**Caenorhabditis elegans hmg-1.2 (High mobility group protein 1.2)**

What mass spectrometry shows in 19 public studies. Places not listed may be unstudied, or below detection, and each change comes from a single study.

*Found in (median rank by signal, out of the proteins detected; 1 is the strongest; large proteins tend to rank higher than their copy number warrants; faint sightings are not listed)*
  young adult	no. 1400 of 5200 (2 studies, 980 to 1900)
  L4 larva	no. 1600 of 6000 (1 study)
  whole body	no. 1700 of 5200 (6 studies, 410 to 4200)
  whole organism	no. 1600 of 4500 (5 studies, 1100 to 2900)
  dauer larva	no. 1400 of 3100 (1 study)
  whole animal	no. 2100 of 5000 (3 studies, 1700 to 2700)
  gonad	no. 1700 of 2700 (1 study)
  larva	no. 2300 of 3300 (1 study)

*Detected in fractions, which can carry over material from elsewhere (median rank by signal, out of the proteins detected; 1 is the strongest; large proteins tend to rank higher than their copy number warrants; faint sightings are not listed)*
  whole-animal lysate, soluble fraction	no. 960 of 4000 (1 study)

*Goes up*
  added Sip1 vs no added chaperone — soluble fraction of lysate from non-synchronized hsp-17 deletion Caenorhabditis elegans heated at 37 °C — 1.6× (n=4)
  daf-2(e1370) vs wild type, both at day 15 of adulthood — whole adult C. elegans worms — 1.6× (n=4)

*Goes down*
  added Sip1 vs no added chaperone — insoluble fraction of lysate from non-synchronized hsp-17 deletion Caenorhabditis elegans heated at 37 °C — 4.2× (n=4)